Oryza sativa QS Quinolinate synthase, chloroplastic

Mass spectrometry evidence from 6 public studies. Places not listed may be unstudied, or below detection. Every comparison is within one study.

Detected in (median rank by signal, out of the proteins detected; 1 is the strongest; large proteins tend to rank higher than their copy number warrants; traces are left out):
  leaf (Oryza sativa with Magnaporthe oryzae)  no. 710 of 2300 (1 study)
  seed  no. 1800 of 6000 (1 study)
  leaf  no. 3500 of 6800 (6 studies, 810 to 5500)

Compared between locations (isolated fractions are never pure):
  seed vs leaf [Oryza sativa]: 2.2x higher (n=3)